**submitted name: 16.9 kDa class I heat shock protein 1 (LOC100280576) in Zea mays**

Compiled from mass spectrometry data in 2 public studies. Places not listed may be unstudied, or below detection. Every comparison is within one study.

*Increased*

  drought (10 days) vs well-watered, in inbred B73, in RuBisCO-depleted leaf extracts of maize inbred B73: quantified only in B73 drought (n=3)

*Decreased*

  drought (40% field capacity) vs ambient moisture (80% field capacity), both with autoclaved inoculum, in roots of greenhouse-grown maize plants inoculated with Andropogon virginicus soil rhizobiota: 3.2× (n=3)
  live vs autoclaved Andropogon inoculum, both under ambient moisture, in roots of greenhouse-grown maize plants inoculated with Andropogon virginicus soil rhizobiota: 6.4× (n=3)